# yqiT (Leucine dehydrogenase), Bacillus subtilis

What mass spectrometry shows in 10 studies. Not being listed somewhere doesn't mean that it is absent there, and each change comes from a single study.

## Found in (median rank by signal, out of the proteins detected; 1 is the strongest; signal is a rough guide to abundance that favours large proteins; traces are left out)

spores and germinating cells; rank 150 of 1500 (1 study)
cultured cells; rank 240 of 1700 (6 studies, 57 to 380)
spores; rank 320 of 1300 (1 study)
pellicle biofilm; rank 550 of 2500 (1 study)

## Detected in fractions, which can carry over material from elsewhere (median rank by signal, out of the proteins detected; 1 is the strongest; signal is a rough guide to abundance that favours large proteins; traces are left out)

cultured cells, cytosol; rank 55 of 800 (1 study)
cultured cells, soluble fraction; rank 200 of 1700 (1 study)

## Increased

3% ethanol (60 min) vs untreated, in Bacillus subtilis PY79 wild-type cells: 3.6-fold (n=3)
3% ethanol (60 min) vs untreated, in stressosome deletion strain, in Bacillus subtilis PY79 cells with clean deletion of rsbRA-rsbS and all other stressosome components: 3.3-fold (n=3)
3% ethanol (60 min) vs untreated, in rsbRA/rsbS stop-codon strain, in Bacillus subtilis PY79 cells with stop codons in rsbRA and rsbS and deletion of other stressosome components: 2.9-fold (n=3)
60 min at 54 °C vs before heat shock, wild type, in Bacillus subtilis cultures grown in LB medium at 37 °C: 2.1-fold (n=3)
ymcA deletion vs wild type, before heat shock, in Bacillus subtilis cultures grown in LB medium at 37 °C: 2.5-fold (n=3)
transition phase vs late exponential phase, wild type, in Bacillus subtilis 168 cells grown in LB: 6-fold (n=4)
transition phase vs late exponential phase, ymcA deletion, in Bacillus subtilis 168 cells grown in LB: 4.3-fold (n=4)
transition phase vs late exponential phase, (p)ppGpp0 mutant, in Bacillus subtilis 168 cells grown in LB: 3.1-fold (n=4)
transition phase vs late exponential phase, (p)ppGpp0 ymcA double mutant, in Bacillus subtilis 168 cells grown in LB: 4-fold (n=4)
ymcA deletion vs wild type, late exponential phase, in Bacillus subtilis 168 cells grown in LB: 1.8-fold (n=4)
20 h vs 8 h of biofilm growth, in pellicle biofilm of Bacillus subtilis NCIB 3610: 1.6-fold (n=3)
32 h vs 8 h of biofilm growth, in pellicle biofilm of Bacillus subtilis NCIB 3610: 3.3-fold (n=3)